## HEATR1 (HEAT repeat containing 1) in Bos taurus

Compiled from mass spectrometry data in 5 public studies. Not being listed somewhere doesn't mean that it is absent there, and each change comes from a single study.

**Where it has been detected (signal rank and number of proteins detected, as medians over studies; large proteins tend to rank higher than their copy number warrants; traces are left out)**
- MDBK cells (Bos taurus with Caprine alphaherpesvirus 1) — no. 680 of 3100 (1 study)
- MDBK cells — no. 710 of 3100 (1 study)
- blastocyst — no. 990 of 2200 (2 studies, 800 to 1200)
- myoblasts — no. 2100 of 4800 (1 study)
- granulosa cells — no. 2100 of 4100 (1 study)

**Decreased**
- conventional differentiation medium vs undifferentiated myoblasts in myoblast medium [primary bovine myoblast lines derived from skeletal muscle and expanded in culture]: 1.9× (n=2)